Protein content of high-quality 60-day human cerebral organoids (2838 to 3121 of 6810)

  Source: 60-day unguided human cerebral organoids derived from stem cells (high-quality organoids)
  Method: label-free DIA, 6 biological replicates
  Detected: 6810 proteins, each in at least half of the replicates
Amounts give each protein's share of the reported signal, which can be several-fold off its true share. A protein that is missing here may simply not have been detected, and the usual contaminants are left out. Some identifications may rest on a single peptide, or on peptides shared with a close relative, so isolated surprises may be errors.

2838. EXOC5 (Exocyst complex component 5)  57 ppm
2839. YBX3 (Y-box-binding protein 3)  57 ppm
2840. SUN2 (SUN domain-containing protein 2)  57 ppm
2841. CTNNBIP1 (Beta-catenin-interacting protein 1)  56 ppm
2842. LYAR (Cell growth-regulating nucleolar protein)  56 ppm
2843. ADSL (Adenylosuccinate lyase)  56 ppm
2844. ACSL1 (Long-chain-fatty-acid--CoA ligase 1)  56 ppm
2845. SLC35F1 (Solute carrier family 35 member F1)  56 ppm
2846. KIN (DNA/RNA-binding protein KIN17)  56 ppm
2847. PEF1 (Peflin)  56 ppm
2848. PI4KA (Phosphatidylinositol 4-kinase alpha)  56 ppm
2849. BICD1 (Protein bicaudal D homolog 1)  56 ppm
2850. TBC1D10B (TBC1 domain family member 10B)  56 ppm
2851. NISCH (Nischarin)  56 ppm
2852. EFNB1 (Ephrin-B1)  56 ppm
2853. RFC1 (Replication factor C subunit 1)  56 ppm
2854. MRPL4 (Large ribosomal subunit protein uL4m)  56 ppm
2855. ZCCHC3 (Zinc finger CCHC domain-containing protein 3)  56 ppm
2856. POLR1E (DNA-directed RNA polymerase I subunit RPA49)  56 ppm
2857. TMLHE (Trimethyllysine dioxygenase, mitochondrial)  56 ppm
2858. ATP2C1 (Calcium-transporting ATPase type 2C member 1)  56 ppm
2859. CASP6 (Caspase-6)  56 ppm
2860. CPNE2 (Copine-2)  56 ppm
2861. COG5 (Conserved oligomeric Golgi complex subunit 5)  56 ppm
2862. TRIM33 (E3 ubiquitin-protein ligase TRIM33)  56 ppm
2863. AAR2 (Protein AAR2 homolog)  56 ppm
2864. PIR (Pirin)  56 ppm
2865. DNPH1 (5-hydroxymethyl-dUMP N-hydrolase)  56 ppm
2866. WDR77 (Methylosome protein WDR77)  56 ppm
2867. FARP1 (FERM, ARHGEF and pleckstrin domain-containing protein 1)  56 ppm
2868. SV2A (Synaptic vesicle glycoprotein 2A)  56 ppm
2869. BRCC3 (Lys-63-specific deubiquitinase BRCC36)  56 ppm
2870. SNX24 (Sorting nexin-24)  56 ppm
2871. CDK9 (Cyclin-dependent kinase 9)  56 ppm
2872. KIFAP3 (Kinesin-associated protein 3)  56 ppm
2873. FUNDC1 (FUN14 domain-containing protein 1)  56 ppm
2874. PJA1 (E3 ubiquitin-protein ligase Praja-1)  56 ppm
2875. PPP6C (Serine/threonine-protein phosphatase 6 catalytic subunit)  56 ppm
2876. FRG1 (Protein FRG1)  56 ppm
2877. KDSR (3-ketodihydrosphingosine reductase)  55 ppm
2878. DRAP1 (Dr1-associated corepressor)  55 ppm
2879. PHACTR4 (Phosphatase and actin regulator 4)  55 ppm
2880. TSEN34 (tRNA-splicing endonuclease subunit Sen34)  55 ppm
2881. NDE1 (Nuclear distribution protein nudE homolog 1)  55 ppm
2882. RRS1 (Ribosome biogenesis regulatory protein homolog)  55 ppm
2883. SULT1A1 (Sulfotransferase 1A1)  55 ppm
2884. TGFBR1 (TGF-beta receptor type-1)  55 ppm
2885. TOR1A (Torsin-1A)  55 ppm
2886. TUBGCP3 (Gamma-tubulin complex component 3)  55 ppm
2887. PKLR (Pyruvate kinase PKLR)  55 ppm
2888. TMX4 (Thioredoxin-related transmembrane protein 4)  55 ppm
2889. CNOT2 (CCR4-NOT transcription complex subunit 2)  55 ppm
2890. LPAR2 (Lysophosphatidic acid receptor 2)  55 ppm
2891. MRPL47 (Large ribosomal subunit protein uL29m)  55 ppm
2892. HGS (Hepatocyte growth factor-regulated tyrosine kinase substrate)  55 ppm
2893. GRWD1 (Glutamate-rich WD repeat-containing protein 1)  55 ppm
2894. IFIT5 (Interferon-induced protein with tetratricopeptide repeats 5)  55 ppm
2895. PTPN1 (Tyrosine-protein phosphatase non-receptor type 1)  55 ppm
2896. XPO4 (Exportin-4)  55 ppm
2897. NAA15 (N-alpha-acetyltransferase 15, NatA auxiliary subunit)  55 ppm
2898. COPG1 (Coatomer subunit gamma-1)  55 ppm
2899. DSG2 (Desmoglein-2)  55 ppm
2900. SRCIN1 (SRC kinase signaling inhibitor 1)  55 ppm
2901. PURB (Transcriptional regulator protein Pur-beta)  55 ppm
2902. HEMK2 (Methyltransferase HEMK2)  54 ppm
2903. SCAMP3 (Secretory carrier-associated membrane protein 3)  54 ppm
2904. AP1S1 (AP-1 complex subunit sigma-1A)  54 ppm
2905. PRPF3 (U4/U6 small nuclear ribonucleoprotein Prp3)  54 ppm
2906. TMEM205 (Transmembrane protein 205)  54 ppm
2907. MRPL45 (Large ribosomal subunit protein mL45)  54 ppm
2908. NUP50 (Nuclear pore complex protein Nup50)  54 ppm
2909. NUDT4 (Diphosphoinositol polyphosphate phosphohydrolase 2)  54 ppm
2910. TMBIM6 (Bax inhibitor 1)  54 ppm
2911. PPP1R2B (Protein phosphatase inhibitor 2 family member B)  54 ppm
2912. KSR1 (Kinase suppressor of Ras 1)  54 ppm
2913. STAU2 (Double-stranded RNA-binding protein Staufen homolog 2)  54 ppm
2914. STRN3 (Striatin-3)  54 ppm
2915. AKAP8L (A-kinase anchor protein 8-like)  54 ppm
2916. STX16 (Syntaxin-16)  54 ppm
2917. ZCCHC8 (Zinc finger CCHC domain-containing protein 8)  54 ppm
2918. SREK1 (Splicing regulatory glutamine/lysine-rich protein 1)  54 ppm
2919. MEMO1 (Protein MEMO1)  54 ppm
2920. MAPKAPK2 (MAP kinase-activated protein kinase 2)  54 ppm
2921. CROT (Peroxisomal carnitine O-octanoyltransferase)  54 ppm
2922. ZZEF1 (Zinc finger ZZ-type and EF-hand domain-containing protein 1)  54 ppm
2923. PHIP (PH-interacting protein)  54 ppm
2924. ARHGAP35 (Rho GTPase-activating protein 35)  54 ppm
2925. EIF2A (Eukaryotic translation initiation factor 2A)  54 ppm
2926. OSTC (Oligosaccharyltransferase complex subunit OSTC)  54 ppm
2927. EPHA7 (Ephrin type-A receptor 7)  54 ppm
2928. ZC3H14 (Zinc finger CCCH domain-containing protein 14)  54 ppm
2929. MIA3 (Transport and Golgi organization protein 1 homolog)  54 ppm
2930. ZNF609 (Zinc finger protein 609)  53 ppm
2931. PICALM (Phosphatidylinositol-binding clathrin assembly protein)  53 ppm
2932. PACS2 (Phosphofurin acidic cluster sorting protein 2)  53 ppm
2933. GPX7 (Glutathione peroxidase 7)  53 ppm
2934. EHD3 (EH domain-containing protein 3)  53 ppm
2935. CHMP3 (Charged multivesicular body protein 3)  53 ppm
2936. LIN7A (Protein lin-7 homolog A)  53 ppm
2937. ATPAF2 (ATP synthase mitochondrial F1 complex assembly factor 2)  53 ppm
2938. WNK2 (Serine/threonine-protein kinase WNK2)  53 ppm
2939. UQCC1 (Ubiquinol-cytochrome c reductase complex assembly factor 1)  53 ppm
2940. ZMPSTE24 (CAAX prenyl protease 1 homolog)  53 ppm
2941. MPDZ (Multiple PDZ domain protein)  53 ppm
2942. ARHGEF12 (Rho guanine nucleotide exchange factor 12)  53 ppm
2943. AIDA (Axin interactor, dorsalization-associated protein)  53 ppm
2944. PDPR (Pyruvate dehydrogenase phosphatase regulatory subunit, mitochondrial)  53 ppm
2945. PRKCI (Protein kinase C iota type)  53 ppm
2946. HCCS (Holocytochrome c-type synthase)  53 ppm
2947. SEC24B (Protein transport protein Sec24B)  53 ppm
2948. MYO1B (Unconventional myosin-Ib)  53 ppm
2949. GNPNAT1 (Glucosamine 6-phosphate N-acetyltransferase)  53 ppm
2950. KRT19 (Keratin, type I cytoskeletal 19)  53 ppm
2951. VPS50 (Syndetin)  53 ppm
2952. STK26 (Serine/threonine-protein kinase 26)  53 ppm
2953. FLRT3 (Leucine-rich repeat transmembrane protein FLRT3)  53 ppm
2954. IFT70A (Intraflagellar transport protein 70A)  53 ppm
2955. FTSJ3 (pre-rRNA 2'-O-ribose RNA methyltransferase FTSJ3)  53 ppm
2956. DBT (Lipoamide acyltransferase component of branched-chain alpha-keto acid dehydrogenase complex, mitochondrial)  53 ppm
2957. BAG1 (BAG family molecular chaperone regulator 1)  53 ppm
2958. UBE2M (NEDD8-conjugating enzyme Ubc12)  53 ppm
2959. SPINDOC (Spindlin interactor and repressor of chromatin-binding protein)  53 ppm
2960. RPRD2 (Regulation of nuclear pre-mRNA domain-containing protein 2)  53 ppm
2961. ELOC (Elongin-C)  53 ppm
2962. GNG3 (Guanine nucleotide-binding protein G(I)/G(S)/G(O) subunit gamma-3)  53 ppm
2963. NDUFAF4 (NADH dehydrogenase [ubiquinone] 1 alpha subcomplex assembly factor 4)  53 ppm
2964. NBEA (Neurobeachin)  53 ppm
2965. PIP4P1 (Type 1 phosphatidylinositol 4,5-bisphosphate 4-phosphatase)  53 ppm
2966. TBC1D9B (TBC1 domain family member 9B)  53 ppm
2967. KHDRBS3 (KH domain-containing, RNA-binding, signal transduction-associated protein 3)  52 ppm
2968. NACC1 (Nucleus accumbens-associated protein 1)  52 ppm
2969. MT-CO1 (Cytochrome c oxidase subunit 1)  52 ppm
2970. LACTB2 (Endoribonuclease LACTB2)  52 ppm
2971. VPS33A (Vacuolar protein sorting-associated protein 33A)  52 ppm
2972. BRIX1 (Ribosome biogenesis protein BRX1 homolog)  52 ppm
2973. TXLNA (Alpha-taxilin)  52 ppm
2974. GLA (Alpha-galactosidase A)  52 ppm
2975. LMBR1 (Limb region 1 protein homolog)  52 ppm
2976. SPPL2B (Signal peptide peptidase-like 2B)  52 ppm
2977. MRC2 (C-type mannose receptor 2)  52 ppm
2978. HSPA14 (Heat shock 70 kDa protein 14)  52 ppm
2979. VIRMA (Protein virilizer homolog)  52 ppm
2980. CUL4A (Cullin-4A)  52 ppm
2981. TRIM24 (Transcription intermediary factor 1-alpha)  52 ppm
2982. RRAGA (Ras-related GTP-binding protein A)  52 ppm
2983. DHRS7B (Dehydrogenase/reductase SDR family member 7B)  52 ppm
2984. WIPI2 (WD repeat domain phosphoinositide-interacting protein 2)  52 ppm
2985. CEBPZ (CCAAT/enhancer-binding protein zeta)  52 ppm
2986. SYNGR1 (Synaptogyrin-1)  52 ppm
2987. VPS53 (Vacuolar protein sorting-associated protein 53 homolog)  52 ppm
2988. ASF1A (Histone chaperone ASF1A)  52 ppm
2989. MTMR2 (Phosphatidylinositol-3,5-bisphosphate 3-phosphatase MTMR2)  52 ppm
2990. LYSMD1 (LysM and putative peptidoglycan-binding domain-containing protein 1)  52 ppm
2991. GSTZ1 (Maleylacetoacetate isomerase)  52 ppm
2992. PTDSS1 (Phosphatidylserine synthase 1)  52 ppm
2993. MFAP1 (Microfibrillar-associated protein 1)  52 ppm
2994. DMAP1 (DNA methyltransferase 1-associated protein 1)  52 ppm
2995. KIF3A (Kinesin-like protein KIF3A)  52 ppm
2996. DICER1 (Endoribonuclease Dicer)  52 ppm
2997. SUN1 (SUN domain-containing protein 1)  52 ppm
2998. AAGAB (Alpha- and gamma-adaptin-binding protein p34)  52 ppm
2999. GIGYF2 (GRB10-interacting GYF protein 2)  52 ppm
3000. APPL2 (DCC-interacting protein 13-beta)  52 ppm
3001. TOE1 (Target of EGR1 protein 1)  52 ppm
3002. SPG21 (Maspardin)  52 ppm
3003. APAF1 (Apoptotic protease-activating factor 1)  51 ppm
3004. DHTKD1 (2-oxoadipate dehydrogenase complex component E1)  51 ppm
3005. DDA1 (DET1- and DDB1-associated protein 1)  51 ppm
3006. ELAC2 (Zinc phosphodiesterase ELAC protein 2)  51 ppm
3007. ITSN1 (Intersectin-1)  51 ppm
3008. SLC5A6 (Sodium-dependent multivitamin transporter)  51 ppm
3009. MRGBP (MRG/MORF4L-binding protein)  51 ppm
3010. DAB2IP (Disabled homolog 2-interacting protein)  51 ppm
3011. MRPS18B (Small ribosomal subunit protein mS40)  51 ppm
3012. UBE2G1 (Ubiquitin-conjugating enzyme E2 G1)  51 ppm
3013. RAE1 (mRNA export factor RAE1)  51 ppm
3014. KATNAL1 (Katanin p60 ATPase-containing subunit A-like 1)  51 ppm
3015. SRCAP (Helicase SRCAP)  51 ppm
3016. BIN1 (Myc box-dependent-interacting protein 1)  51 ppm
3017. UQCC2 (Ubiquinol-cytochrome c reductase complex assembly factor 2)  51 ppm
3018. LRRC20 (Leucine-rich repeat-containing protein 20)  51 ppm
3019. ABCA13 (ATP-binding cassette sub-family A member 13)  51 ppm
3020. COL4A6 (Collagen alpha-6(IV) chain)  51 ppm
3021. CFAP36 (Cilia- and flagella-associated protein 36)  51 ppm
3022. C2CD5 (C2 domain-containing protein 5)  51 ppm
3023. NUP58 (Nucleoporin p58/p45)  51 ppm
3024. ERG28 (Ergosterol biosynthetic protein 28 homolog)  51 ppm
3025. NFASC (Neurofascin)  51 ppm
3026. WDR6 (tRNA (34-2'-O)-methyltransferase regulator WDR6)  51 ppm
3027. POP1 (Ribonucleases P/MRP protein subunit POP1)  51 ppm
3028. SMAD3 (Mothers against decapentaplegic homolog 3)  51 ppm
3029. FAM120A (Constitutive coactivator of PPAR-gamma-like protein 1)  51 ppm
3030. OCIAD1 (OCIA domain-containing protein 1)  51 ppm
3031. SLC25A53 (Solute carrier family 25 member 53)  50 ppm
3032. ERBIN (Erbin)  50 ppm
3033. CRTC1 (CREB-regulated transcription coactivator 1)  50 ppm
3034. ATP5PF (ATP synthase peripheral stalk subunit F6, mitochondrial)  50 ppm
3035. SH3PXD2B (SH3 and PX domain-containing protein 2B)  50 ppm
3036. POGLUT1 (Protein O-glucosyltransferase 1)  50 ppm
3037. ARPIN (Arpin)  50 ppm
3038. ZC3HC1 (Zinc finger C3HC-type protein 1)  50 ppm
3039. NUSAP1 (Nucleolar and spindle-associated protein 1)  50 ppm
3040. DTNA (Dystrobrevin alpha)  50 ppm
3041. MYH14 (Myosin-14)  50 ppm
3042. VMA21 (Vacuolar ATPase assembly integral membrane protein VMA21)  50 ppm
3043. GSPT2 (Eukaryotic peptide chain release factor GTP-binding subunit ERF3B)  50 ppm
3044. IGSF3 (Immunoglobulin superfamily member 3)  50 ppm
3045. AGPAT4 (1-acyl-sn-glycerol-3-phosphate acyltransferase delta)  50 ppm
3046. UBE2R2 (Ubiquitin-conjugating enzyme E2 R2)  50 ppm
3047. STIM1 (Stromal interaction molecule 1)  50 ppm
3048. NF1 (Neurofibromin)  50 ppm
3049. YAP1 (Transcriptional coactivator YAP1)  50 ppm
3050. RBM6 (RNA-binding protein 6)  50 ppm
3051. GUK1 (Guanylate kinase)  50 ppm
3052. FGFR2 (Fibroblast growth factor receptor 2)  50 ppm
3053. SRGAP2 (SLIT-ROBO Rho GTPase-activating protein 2)  50 ppm
3054. PBLD (Phenazine biosynthesis-like domain-containing protein)  50 ppm
3055. TENM3 (Teneurin-3)  50 ppm
3056. TLE1 (Transducin-like enhancer protein 1)  50 ppm
3057. LARP7 (La-related protein 7)  50 ppm
3058. NDUFA2 (NADH dehydrogenase [ubiquinone] 1 alpha subcomplex subunit 2)  50 ppm
3059. AAAS (Aladin)  50 ppm
3060. SERINC1 (Serine incorporator 1)  50 ppm
3061. ACSS2 (Acetyl-coenzyme A synthetase, cytoplasmic)  50 ppm
3062. BCL2L1 (Bcl-2-like protein 1)  50 ppm
3063. SLC12A7 (Solute carrier family 12 member 7)  50 ppm
3064. SYP (Synaptophysin)  49 ppm
3065. MPRIP (Myosin phosphatase Rho-interacting protein)  49 ppm
3066. COMMD10 (COMM domain-containing protein 10)  49 ppm
3067. RTF1 (RNA polymerase-associated protein RTF1 homolog)  49 ppm
3068. TARBP2 (RISC-loading complex subunit TARBP2)  49 ppm
3069. RPTOR (Regulatory-associated protein of mTOR)  49 ppm
3070. LARP4 (La-related protein 4)  49 ppm
3071. COPRS (Coordinator of PRMT5 and differentiation stimulator)  49 ppm
3072. FUCA2 (Plasma alpha-L-fucosidase)  49 ppm
3073. MRPL49 (Large ribosomal subunit protein mL49)  49 ppm
3074. COMMD1 (COMM domain-containing protein 1)  49 ppm
3075. DNAJC17 (DnaJ homolog subfamily C member 17)  49 ppm
3076. DDX10 (Probable ATP-dependent RNA helicase DDX10)  49 ppm
3077. REPIN1 (DNA-binding protein REPIN1)  49 ppm
3078. THSD7A (Thrombospondin type-1 domain-containing protein 7A)  49 ppm
3079. PDE12 (2',5'-phosphodiesterase 12)  49 ppm
3080. TCEAL3 (Transcription elongation factor A protein-like 3)  49 ppm
3081. STK33 (Serine/threonine-protein kinase 33)  49 ppm
3082. GLT8D1 (Glycosyltransferase 8 domain-containing protein 1)  49 ppm
3083. SORCS2 (VPS10 domain-containing receptor SorCS2)  49 ppm
3084. VPS8 (Vacuolar protein sorting-associated protein 8 homolog)  49 ppm
3085. ARHGAP17 (Rho GTPase-activating protein 17)  49 ppm
3086. ILVBL (2-hydroxyacyl-CoA lyase 2)  49 ppm
3087. BNIP1 (Vesicle transport protein SEC20)  49 ppm
3088. USP8 (Ubiquitin carboxyl-terminal hydrolase 8)  49 ppm
3089. TMED1 (Transmembrane emp24 domain-containing protein 1)  49 ppm
3090. EFR3B (Protein EFR3 homolog B)  49 ppm
3091. CTDP1 (RNA polymerase II subunit A C-terminal domain phosphatase)  49 ppm
3092. OTULIN (Ubiquitin thioesterase otulin)  49 ppm
3093. ATXN3 (Ataxin-3)  49 ppm
3094. WDR33 (pre-mRNA 3' end processing protein WDR33)  49 ppm
3095. GADD45GIP1 (Large ribosomal subunit protein mL64)  48 ppm
3096. TRMT1 (tRNA (guanine(26)-N(2))-dimethyltransferase)  48 ppm
3097. TRIM27 (Zinc finger protein RFP)  48 ppm
3098. PPP4C (Serine/threonine-protein phosphatase 4 catalytic subunit)  48 ppm
3099. FABP3 (Fatty acid-binding protein, heart)  48 ppm
3100. DPY19L1 (Protein C-mannosyl-transferase DPY19L1)  48 ppm
3101. VPS52 (Vacuolar protein sorting-associated protein 52 homolog)  48 ppm
3102. SQSTM1 (Sequestosome-1)  48 ppm
3103. SRPK2 (SRSF protein kinase 2)  48 ppm
3104. EPDR1 (Mammalian ependymin-related protein 1)  48 ppm
3105. TLN2 (Talin-2)  48 ppm
3106. FAHD1 (Oxaloacetate tautomerase FAHD1, mitochondrial)  48 ppm
3107. POGLUT2 (Protein O-glucosyltransferase 2)  48 ppm
3108. SMC2 (Structural maintenance of chromosomes protein 2)  48 ppm
3109. FOCAD (Focadhesin)  48 ppm
3110. CDKN2A-AS1 (Putative uncharacterized protein CDKN2A-AS1)  48 ppm
3111. STAM2 (Signal transducing adapter molecule 2)  48 ppm
3112. TBC1D24 (TBC1 domain family member 24)  48 ppm
3113. COMMD2 (COMM domain-containing protein 2)  48 ppm
3114. MRPS9 (Small ribosomal subunit protein uS9m)  48 ppm
3115. UBR5 (E3 ubiquitin-protein ligase UBR5)  48 ppm
3116. P3H4 (Endoplasmic reticulum protein SC65)  48 ppm
3117. LDB1 (LIM domain-binding protein 1)  48 ppm
3118. EIF4E2 (Eukaryotic translation initiation factor 4E type 2)  48 ppm
3119. HIP1R (Huntingtin-interacting protein 1-related protein)  48 ppm
3120. BRD4 (Bromodomain-containing protein 4)  48 ppm
3121. SCAMP1 (Secretory carrier-associated membrane protein 1)  48 ppm